## Zea mays LOC100191846 (UTP--glucose-1-phosphate uridylyltransferase)

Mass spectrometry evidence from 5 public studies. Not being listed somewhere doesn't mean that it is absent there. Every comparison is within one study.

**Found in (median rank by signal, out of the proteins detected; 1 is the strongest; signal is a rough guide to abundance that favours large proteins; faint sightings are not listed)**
  root; rank 48 of 1600 (4 studies, 17 to 120)
  leaf; rank 94 of 1400 (2 studies, 32 to 160)
  callus; rank 230 of 1400 (1 study)
  embryo; rank 280 of 1700 (1 study)

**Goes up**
  mature zygotic embryos of maize Tuxpeño VS-535 vs immature zygotic embryos of maize Tuxpeño VS-535 | mature embryo vs immature embryo | 1.8x (n=3)

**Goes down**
  roots of greenhouse-grown maize plants inoculated with Andropogon virginicus soil rhizobiota | live vs autoclaved Andropogon inoculum, both under drought | 1.7x (n=3)